Title: gfzf – GST-containing FLYWCH zinc-finger protein in Drosophila melanogaster

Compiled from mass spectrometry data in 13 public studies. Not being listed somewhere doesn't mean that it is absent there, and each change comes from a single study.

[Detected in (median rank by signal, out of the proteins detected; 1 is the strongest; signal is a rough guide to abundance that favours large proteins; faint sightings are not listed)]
  S2R+ cells | rank 1400 of 4200 (1 study)
  head | rank 1700 of 5300 (3 studies, 1500 to 2700)
  larva | rank 2600 of 5100 (2 studies, 2000 to 3300)
  prepupa | rank 3500 of 6900 (1 study)

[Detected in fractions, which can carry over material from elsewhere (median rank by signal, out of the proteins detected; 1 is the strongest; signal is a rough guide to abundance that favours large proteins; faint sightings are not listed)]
  embryo, nuclear matrix | rank 110 of 1300 (1 study)
  Kc167 cells, nucleus | rank 200 of 3600 (1 study)
  embryo, nucleus | rank 640 of 3600 (1 study)

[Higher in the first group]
  dissected guts of adult female Drosophila melanogaster; P. entomophila infection (16 h) vs uninfected: 1.9-fold (n=5)

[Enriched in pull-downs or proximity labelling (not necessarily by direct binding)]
  anti-dCoREST pull-downs from nuclear extracts of Drosophila melanogaster S2 cells; anti-dCoREST pull-down vs IgG control: 4.2-fold (n=4)
  nuclear extracts of Drosophila S2 cells; hangover-FLAG anti-FLAG IP vs untagged control anti-FLAG IP: 32-fold (n=3)
  nuclear extracts of Drosophila S2 cells; hangover-GFP anti-GFP IP vs untagged control anti-GFP IP: 14-fold (n=3)

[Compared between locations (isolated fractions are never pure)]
  Drosophila melanogaster; jump muscle vs flight muscle: 1.4-fold higher (n=2)